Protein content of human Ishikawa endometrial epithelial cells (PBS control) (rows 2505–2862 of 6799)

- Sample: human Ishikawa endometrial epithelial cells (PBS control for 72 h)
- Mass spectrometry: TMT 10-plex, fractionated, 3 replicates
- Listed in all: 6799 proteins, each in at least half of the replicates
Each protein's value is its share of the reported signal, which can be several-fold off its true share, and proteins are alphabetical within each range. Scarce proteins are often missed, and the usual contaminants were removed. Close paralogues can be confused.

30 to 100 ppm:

| Gene | Description |
| --- | --- |
| AASDHPPT | L-aminoadipate-semialdehyde dehydrogenase-phosphopantetheinyl transferase |
| ABI2 | Abl interactor 2 |
| ACAA1 | 3-ketoacyl-CoA thiolase, peroxisomal |
| ACAA2 | 3-ketoacyl-CoA thiolase, mitochondrial |
| ACBD5 | Acyl-CoA-binding domain-containing protein 5 |
| ACOT13 | Acyl-coenzyme A thioesterase 13 |
| ACOT8 | Acyl-coenzyme A thioesterase 8 |
| ACP2 | Lysosomal acid phosphatase |
| ACSF3 | Malonate--CoA ligase ACSF3, mitochondrial |
| ACSL4 | Long-chain-fatty-acid--CoA ligase 4 |
| ADISSP | Adipose-secreted signaling protein |
| AGPAT5 | 1-acyl-sn-glycerol-3-phosphate acyltransferase epsilon |
| AMFR | E3 ubiquitin-protein ligase AMFR |
| AMPD2 | AMP deaminase 2 |
| ANO1 | Anoctamin-1 |
| AP3S1 | AP-3 complex subunit sigma-1 |
| AQR | RNA helicase aquarius |
| ARAP1 | Arf-GAP with Rho-GAP domain, ANK repeat and PH domain-containing protein 1 |
| ARF6 | ADP-ribosylation factor 6 |
| ARHGEF11 | Rho guanine nucleotide exchange factor 11 |
| ARL6IP4 | ADP-ribosylation factor-like protein 6-interacting protein 4 |
| ARMC8 | Armadillo repeat-containing protein 8 |
| ARPC5L | Actin-related protein 2/3 complex subunit 5-like protein |
| ATF7IP | Activating transcription factor 7-interacting protein 1 |
| ATG16L1 | Autophagy-related protein 16-1 |
| ATP6V1G1 | V-type proton ATPase subunit G 1 |
| AUP1 | Lipid droplet-regulating VLDL assembly factor AUP1 |
| BAZ1A | Bromodomain adjacent to zinc finger domain protein 1A |
| BCKDHB | 2-oxoisovalerate dehydrogenase subunit beta, mitochondrial |
| BRD2 | Bromodomain-containing protein 2 |
| BTAF1 | TATA-binding protein-associated factor 172 |
| C17orf75 | Protein Njmu-R1 |
| CAMSAP3 | Calmodulin-regulated spectrin-associated protein 3 |
| CARS2 | Probable cysteine--tRNA ligase, mitochondrial |
| CASP6 | Caspase-6 |
| CCNY | Cyclin-Y |
| CDC40 | Pre-mRNA-processing factor 17 |
| CDH2 | Cadherin-2 |
| CDYL | Chromodomain Y-like protein |
| CERS4 | Ceramide synthase 4 |
| CETN3 | Centrin-3 |
| CHAF1B | Chromatin assembly factor 1 subunit B |
| CHDH | Choline dehydrogenase, mitochondrial |
| CIAO1 | Probable cytosolic iron-sulfur protein assembly protein CIAO1 |
| CNOT10 | CCR4-NOT transcription complex subunit 10 |
| COIL | Coilin |
| COL1A2 | Collagen alpha-2(I) chain |
| COL6A2 | Collagen alpha-2(VI) chain |
| COPG2 | Coatomer subunit gamma-2 |
| COQ8B | Atypical kinase COQ8B, mitochondrial |
| CORO1A | Coronin-1A |
| CORO7 | Coronin-7 |
| CSNK2B | Casein kinase II subunit beta |
| CSTB | Cystatin-B |
| CTTNBP2NL | CTTNBP2 N-terminal-like protein |
| CUL7 | Cullin-7 |
| CWC22 | Pre-mRNA-splicing factor CWC22 homolog |
| DAAM1 | Disheveled-associated activator of morphogenesis 1 |
| DAD1 | Dolichyl-diphosphooligosaccharide--protein glycosyltransferase subunit DAD1 |
| DBR1 | Lariat debranching enzyme |
| DDB2 | DNA damage-binding protein 2 |
| DDX47 | Probable ATP-dependent RNA helicase DDX47 |
| DDX54 | ATP-dependent RNA helicase DDX54 |
| DGKE | Diacylglycerol kinase epsilon |
| DHRS7 | Dehydrogenase/reductase SDR family member 7 |
| DHRS7B | Dehydrogenase/reductase SDR family member 7B |
| DHTKD1 | 2-oxoadipate dehydrogenase complex component E1 |
| DHX38 | Pre-mRNA-splicing factor ATP-dependent RNA helicase PRP16 |
| DIMT1 | Dimethyladenosine transferase |
| DIP2B | Disco-interacting protein 2 homolog B |
| DLGAP5 | Disks large-associated protein 5 |
| DNAAF10 | Dynein axonemal assembly factor 10 |
| DNAJA3 | DnaJ homolog subfamily A member 3, mitochondrial |
| DNAJC1 | DnaJ homolog subfamily C member 1 |
| DUSP12 | Dual specificity protein phosphatase 12 |
| EHBP1L1 | EH domain-binding protein 1-like protein 1 |
| EI24 | Etoposide-induced protein 2.4 homolog |
| EIF4ENIF1 | Eukaryotic translation initiation factor 4E transporter |
| EIF4G3 | Eukaryotic translation initiation factor 4 gamma 3 |
| ELMO2 | Engulfment and cell motility protein 2 |
| ELMO3 | Engulfment and cell motility protein 3 |
| ELP4 | Elongator complex protein 4 |
| EMG1 | Ribosomal RNA small subunit methyltransferase NEP1 |
| EPN1 | Epsin-1 |
| EPS15 | Epidermal growth factor receptor substrate 15 |
| EPS15L1 | Epidermal growth factor receptor substrate 15-like 1 |
| ERBIN | Erbin |
| ERGIC1 | Endoplasmic reticulum-Golgi intermediate compartment protein 1 |
| ERMP1 | Endoplasmic reticulum metallopeptidase 1 |
| EXOC1 | Exocyst complex component 1 |
| EXOSC8 | Exosome complex component RRP43 |
| FAM118B | Protein FAM118B |
| FAM91A1 | Protein FAM91A1 |
| FBP1 | Fructose-1,6-bisphosphatase 1 |
| FCHO2 | F-BAR domain only protein 2 |
| FNBP1L | Formin-binding protein 1-like |
| FRG1 | Protein FRG1 |
| GABARAPL2 | Gamma-aminobutyric acid receptor-associated protein-like 2 |
| GABPA | GA-binding protein alpha chain |
| GAPVD1 | GTPase-activating protein and VPS9 domain-containing protein 1 |
| GCC2 | GRIP and coiled-coil domain-containing protein 2 |
| GGA1 | ADP-ribosylation factor-binding protein GGA1 |
| GMFB | Glia maturation factor beta |
| GNAQ | Guanine nucleotide-binding protein G(q) subunit alpha |
| GNPAT | Dihydroxyacetone phosphate acyltransferase |
| GOLGA5 | Golgin subfamily A member 5 |
| GOLPH3 | Golgi phosphoprotein 3 |
| GOPC | Golgi-associated PDZ and coiled-coil motif-containing protein |
| GPX7 | Glutathione peroxidase 7 |
| GPX8 | Probable glutathione peroxidase 8 |
| GRHL2 | Grainyhead-like protein 2 homolog |
| GSDME | Gasdermin-E |
| GSTK1 | Glutathione S-transferase kappa 1 |
| GTF2B | Transcription initiation factor IIB |
| GTF3C3 | General transcription factor 3C polypeptide 3 |
| GTF3C5 | General transcription factor 3C polypeptide 5 |
| GTPBP10 | GTP-binding protein 10 |
| GYS1 | Glycogen [starch] synthase, muscle |
| HECTD3 | E3 ubiquitin-protein ligase HECTD3 |
| HEXIM1 | Protein HEXIM1 |
| HLCS | Biotin--protein ligase |
| HMCES | Abasic site processing protein HMCES |
| HMGN3 | High mobility group nucleosome-binding domain-containing protein 3 |
| HS2ST1 | Heparan sulfate 2-O-sulfotransferase 1 |
| HSD17B7 | 3-keto-steroid reductase/17-beta-hydroxysteroid dehydrogenase 7 |
| HSF1 | Heat shock factor protein 1 |
| HSPA14 | Heat shock 70 kDa protein 14 |
| HSPG2 | Basement membrane-specific heparan sulfate proteoglycan core protein |
| IRGQ | Immunity-related GTPase family Q protein |
| ISCU | Iron-sulfur cluster assembly enzyme ISCU |
| JPT2 | Jupiter microtubule associated homolog 2 |
| KDSR | 3-ketodihydrosphingosine reductase |
| KIN | DNA/RNA-binding protein KIN17 |
| KLHL14 | Kelch-like protein 14 |
| LACTB | Serine beta-lactamase-like protein LACTB, mitochondrial |
| LARP4 | La-related protein 4 |
| LGMN | Legumain |
| LHPP | Phospholysine phosphohistidine inorganic pyrophosphate phosphatase |
| LRP1 | Prolow-density lipoprotein receptor-related protein 1 |
| LRRFIP2 | Leucine-rich repeat flightless-interacting protein 2 |
| LTV1 | Protein LTV1 homolog |
| LUC7L | Putative RNA-binding protein Luc7-like 1 |
| LYRM7 | Complex III assembly factor LYRM7 |
| MAEA | E3 ubiquitin-protein transferase MAEA |
| MAPK8 | Mitogen-activated protein kinase 8 |
| MAT2B | Methionine adenosyltransferase 2 subunit beta |
| MAZ | Myc-associated zinc finger protein |
| ME2 | NAD-dependent malic enzyme, mitochondrial |
| METTL13 | eEF1A lysine and N-terminal methyltransferase |
| MGME1 | Mitochondrial genome maintenance exonuclease 1 |
| MICAL3 | [F-actin]-monooxygenase MICAL3 |
| MICALL1 | MICAL-like protein 1 |
| MLLT1 | Protein ENL |
| MMAB | Corrinoid adenosyltransferase MMAB |
| MMS19 | MMS19 nucleotide excision repair protein homolog |
| MOB1B | MOB kinase activator 1B |
| MPHOSPH8 | M-phase phosphoprotein 8 |
| MPP2 | MAGUK p55 subfamily member 2 |
| MPST | 3-mercaptopyruvate sulfurtransferase |
| MRM3 | rRNA methyltransferase 3, mitochondrial |
| MRPL17 | Large ribosomal subunit protein bL17m |
| MRPL21 | Large ribosomal subunit protein bL21m |
| MRPL23 | Large ribosomal subunit protein uL23m |
| MRPL27 | Large ribosomal subunit protein bL27m |
| MRPL40 | Large ribosomal subunit protein mL40 |
| MRPL48 | Large ribosomal subunit protein mL48 |
| MRPS12 | Small ribosomal subunit protein uS12m |
| MRPS25 | Small ribosomal subunit protein mS25 |
| MSH3 | DNA mismatch repair protein Msh3 |
| MTCH1 | Mitochondrial carrier homolog 1 |
| NAGK | N-acetyl-D-glucosamine kinase |
| NAPG | Gamma-soluble NSF attachment protein |
| NCAPD3 | Condensin-2 complex subunit D3 |
| NCBP2 | Nuclear cap-binding protein subunit 2 |
| NCK1 | SH2/SH3 adapter protein NCK1 |
| NCK2 | Cytoplasmic protein NCK2 |
| NDRG3 | Protein NDRG3 |
| NDUFA13 | NADH dehydrogenase [ubiquinone] 1 alpha subcomplex subunit 13 |
| NDUFS4 | NADH dehydrogenase [ubiquinone] iron-sulfur protein 4, mitochondrial |
| NDUFS7 | NADH dehydrogenase [ubiquinone] iron-sulfur protein 7, mitochondrial |
| NEK1 | Serine/threonine-protein kinase Nek1 |
| NF1 | Neurofibromin |
| NID1 | Nidogen-1 |
| NIF3L1 | NIF3-like protein 1 |
| NIPSNAP1 | Protein NipSnap homolog 1 |
| NIPSNAP3A | Protein NipSnap homolog 3A |
| NOB1 | RNA-binding protein NOB1 |
| NOTCH2 | Neurogenic locus notch homolog protein 2 |
| NRAS | GTPase NRas |
| NT5C | 5'(3')-deoxyribonucleotidase, cytosolic type |
| NUB1 | NEDD8 ultimate buster 1 |
| NUMB | Protein numb homolog |
| OBSL1 | Obscurin-like protein 1 |
| ODR4 | Protein odr-4 homolog |
| OPTN | Optineurin |
| OSGEP | tRNA N6-adenosine threonylcarbamoyltransferase |
| OSTC | Oligosaccharyltransferase complex subunit OSTC |
| OTUB1 | Ubiquitin thioesterase OTUB1 |
| P3H1 | Prolyl 3-hydroxylase 1 |
| PACSIN1 | Protein kinase C and casein kinase substrate in neurons protein 1 |
| PAK1 | Serine/threonine-protein kinase PAK 1 |
| PAK1IP1 | p21-activated protein kinase-interacting protein 1 |
| PAK4 | Serine/threonine-protein kinase PAK 4 |
| PALS1 | Protein PALS1 |
| PAM16 | Mitochondrial import inner membrane translocase subunit TIM16 |
| PANK4 | 4'-phosphopantetheine phosphatase |
| PATJ | InaD-like protein |
| PATL1 | Protein PAT1 homolog 1 |
| PAWR | PRKC apoptosis WT1 regulator protein |
| PAXX | Protein PAXX |
| PDXP | Chronophin |
| PEG10 | Retrotransposon-derived protein PEG10 |
| PELP1 | Proline-, glutamic acid- and leucine-rich protein 1 |
| PGLS | 6-phosphogluconolactonase |
| PGRMC2 | Membrane-associated progesterone receptor component 2 |
| PHKB | Phosphorylase b kinase regulatory subunit beta |
| PHPT1 | 14 kDa phosphohistidine phosphatase |
| PIGK | GPI-anchor transamidase |
| PIK3C2A | Phosphatidylinositol 4-phosphate 3-kinase C2 domain-containing subunit alpha |
| PIK3R2 | Phosphatidylinositol 3-kinase regulatory subunit beta |
| PIP4K2B | Phosphatidylinositol 5-phosphate 4-kinase type-2 beta |
| PIP5K1A | Phosphatidylinositol 4-phosphate 5-kinase type-1 alpha |
| PLCB3 | 1-phosphatidylinositol 4,5-bisphosphate phosphodiesterase beta-3 |
| PLD3 | 5'-3' exonuclease PLD3 |
| PLOD2 | Procollagen-lysine,2-oxoglutarate 5-dioxygenase 2 |
| PLPP3 | Phospholipid phosphatase 3 |
| PLXDC2 | Plexin domain-containing protein 2 |
| PNO1 | RNA-binding protein PNO1 |
| POFUT1 | GDP-fucose protein O-fucosyltransferase 1 |
| POLA2 | DNA polymerase alpha subunit B |
| POLD2 | DNA polymerase delta subunit 2 |
| POLR1A | DNA-directed RNA polymerase I subunit RPA1 |
| POLR2H | DNA-directed RNA polymerases I, II, and III subunit RPABC3 |
| PPAN | Suppressor of SWI4 1 homolog |
| PPFIBP1 | Liprin-beta-1 |
| PPIL2 | RING-type E3 ubiquitin-protein ligase PPIL2 |
| PPL | Periplakin |
| PPP1R13L | RelA-associated inhibitor |
| PRC1 | Protein regulator of cytokinesis 1 |
| PRKAA2 | 5'-AMP-activated protein kinase catalytic subunit alpha-2 |
| PRKAG1 | 5'-AMP-activated protein kinase subunit gamma-1 |
| PSMD9 | 26S proteasome non-ATPase regulatory subunit 9 |
| PTGES2 | Prostaglandin E synthase 2 |
| PTK2 | Focal adhesion kinase 1 |
| PTPA | Serine/threonine-protein phosphatase 2A activator |
| PTPN12 | Tyrosine-protein phosphatase non-receptor type 12 |
| PUS1 | Pseudouridylate synthase 1 homolog |
| QDPR | Dihydropteridine reductase |
| QTRT1 | Queuine tRNA-ribosyltransferase catalytic subunit 1 |
| RAB23 | Ras-related protein Rab-23 |
| RAB34 | Ras-related protein Rab-34 |
| RAB3GAP1 | Rab3 GTPase-activating protein catalytic subunit |
| RAB5B | Ras-related protein Rab-5B |
| RABGAP1 | Rab GTPase-activating protein 1 |
| RABGEF1 | Rab5 GDP/GTP exchange factor |
| RANBP3 | Ran-binding protein 3 |
| RAP1GDS1 | Rap1 GTPase-GDP dissociation stimulator 1 |
| RBBP4 | Histone-binding protein RBBP4 |
| RBM19 | Probable RNA-binding protein 19 |
| RBM6 | RNA-binding protein 6 |
| RBPJ | Recombining binding protein suppressor of hairless |
| RDH13 | Retinol dehydrogenase 13 |
| RELCH | RAB11-binding protein RELCH |
| REXO2 | Oligoribonuclease, mitochondrial |
| RMDN1 | Regulator of microtubule dynamics protein 1 |
| RNGTT | mRNA-capping enzyme |
| RPF2 | Ribosome production factor 2 homolog |
| RPL7L1 | Ribosomal protein uL30-like |
| RPP38 | Ribonuclease P protein subunit p38 |
| RREB1 | Ras-responsive element-binding protein 1 |
| RRP36 | Ribosomal RNA processing protein 36 homolog |
| RRP9 | U3 small nucleolar RNA-interacting protein 2 |
| RTRAF | RNA transcription, translation and transport factor protein |
| SAR1B | Small COPII coat GTPase SAR1B |
| SCAMP1 | Secretory carrier-associated membrane protein 1 |
| SCO1 | Protein SCO1 homolog, mitochondrial |
| SCPEP1 | Retinoid-inducible serine carboxypeptidase |
| SDC2 | Syndecan-2 |
| SDR39U1 | Epimerase family protein SDR39U1 |
| SEC13 | Protein SEC13 homolog |
| SEC63 | Translocation protein SEC63 homolog |
| SETX | Probable helicase senataxin |
| SFN | 14-3-3 protein sigma |
| SH3BGRL | Adapter SH3BGRL |
| SIN3B | Paired amphipathic helix protein Sin3b |
| SIPA1L1 | Signal-induced proliferation-associated 1-like protein 1 |
| SIRT1 | NAD-dependent protein deacetylase sirtuin-1 |
| SKP1 | S-phase kinase-associated protein 1 |
| SKP2 | S-phase kinase-associated protein 2 |
| SLBP | Histone RNA hairpin-binding protein |
| SLC12A6 | Solute carrier family 12 member 6 |
| SLC25A22 | Mitochondrial glutamate carrier 1 |
| SLC39A10 | Zinc transporter ZIP10 |
| SLC4A7 | Sodium bicarbonate cotransporter 3 |
| SMAP2 | Stromal membrane-associated protein 2 |
| SMARCAD1 | SWI/SNF-related matrix-associated actin-dependent regulator of chromatin subfamily A containing DEAD/H box 1 |
| SMC5 | Structural maintenance of chromosomes protein 5 |
| SMPD4 | Sphingomyelin phosphodiesterase 4 |
| SNCA | Alpha-synuclein |
| SNRPC | U1 small nuclear ribonucleoprotein C |
| SNTB2 | Beta-2-syntrophin |
| SNX9 | Sorting nexin-9 |
| SOAT1 | Sterol O-acyltransferase 1 |
| SPAG9 | C-Jun-amino-terminal kinase-interacting protein 4 |
| SRFBP1 | Serum response factor-binding protein 1 |
| SRP19 | Signal recognition particle 19 kDa protein |
| STAG1 | Cohesin subunit SA-1 |
| STEAP3 | Metalloreductase STEAP3 |
| STK26 | Serine/threonine-protein kinase 26 |
| STK39 | STE20/SPS1-related proline-alanine-rich protein kinase |
| SUGP1 | SURP and G-patch domain-containing protein 1 |
| SUN1 | SUN domain-containing protein 1 |
| TAB1 | TGF-beta-activated kinase 1 and MAP3K7-binding protein 1 |
| TADA3 | Transcriptional adapter 3 |
| TAGLN | Transgelin |
| TARS2 | Threonine--tRNA ligase, mitochondrial |
| TBC1D13 | TBC1 domain family member 13 |
| TBCC | Tubulin-specific chaperone C |
| TBK1 | Serine/threonine-protein kinase TBK1 |
| TCAF1 | TRPM8 channel-associated factor 1 |
| TFCP2 | Alpha-globin transcription factor CP2 |
| THOC5 | THO complex subunit 5 |
| TIMM21 | Mitochondrial import inner membrane translocase subunit Tim21 |
| TIMM50 | Mitochondrial import inner membrane translocase subunit TIM50 |
| TIMMDC1 | Complex I assembly factor TIMMDC1, mitochondrial |
| TMT1A | Thiol S-methyltransferase TMT1A |
| TMX3 | Protein disulfide-isomerase TMX3 |
| TOE1 | Target of EGR1 protein 1 |
| TOM1 | Target of Myb1 membrane trafficking protein |
| TOR1AIP2 | Torsin-1A-interacting protein 2 |
| TPP1 | Tripeptidyl-peptidase 1 |
| TRA2A | Transformer-2 protein homolog alpha |
| TRAPPC3 | Trafficking protein particle complex subunit 3 |
| TRIM24 | Transcription intermediary factor 1-alpha |
| TRIP10 | Cdc42-interacting protein 4 |
| TRMT10C | tRNA methyltransferase 10 homolog C |
| TRUB1 | Pseudouridylate synthase TRUB1 |
| TSPYL1 | Testis-specific Y-encoded-like protein 1 |
| TTF2 | Transcription termination factor 2 |
| TUBGCP2 | Gamma-tubulin complex component 2 |
| TXN | Thioredoxin |
| TYMS | Thymidylate synthase |
| UBA5 | Ubiquitin-like modifier-activating enzyme 5 |
| UBE2D3 | Ubiquitin-conjugating enzyme E2 D3 |
| UBE2Q1 | Ubiquitin-conjugating enzyme E2 Q1 |
| USP11 | Ubiquitin carboxyl-terminal hydrolase 11 |
| USP24 | Ubiquitin carboxyl-terminal hydrolase 24 |
| WASHC4 | WASH complex subunit 4 |
| WDR36 | WD repeat-containing protein 36 |
| WDR43 | WD repeat-containing protein 43 |
| WDR44 | WD repeat-containing protein 44 |
| WDR5 | WD repeat-containing protein 5 |
| WIPI2 | WD repeat domain phosphoinositide-interacting protein 2 |
| WRNIP1 | ATPase WRNIP1 |
| ZCRB1 | Zinc finger CCHC-type and RNA-binding motif-containing protein 1 |
| ZFYVE16 | Zinc finger FYVE domain-containing protein 16 |
| ZNG1A | Zinc-regulated GTPase metalloprotein activator 1A |
| ZZEF1 | Zinc finger ZZ-type and EF-hand domain-containing protein 1 |